== Translocon-associated protein subunit delta (5577687) in Aedes aegypti ==

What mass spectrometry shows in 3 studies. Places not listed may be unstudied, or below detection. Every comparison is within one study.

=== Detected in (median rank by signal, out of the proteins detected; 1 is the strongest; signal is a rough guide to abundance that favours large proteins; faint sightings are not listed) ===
midgut: no. 340 of 2900 (1 study)
Aag-2 cells (Aedes aegypti with Chikungunya virus): no. 320 of 1300 (1 study)
Aag-2 cells: no. 420 of 1400 (1 study)
embryo (Aedes aegypti with Wolbachia pipientis): no. 630 of 1000 (1 study)
testis (Aedes aegypti with Wolbachia pipientis): no. 990 of 2400 (1 study)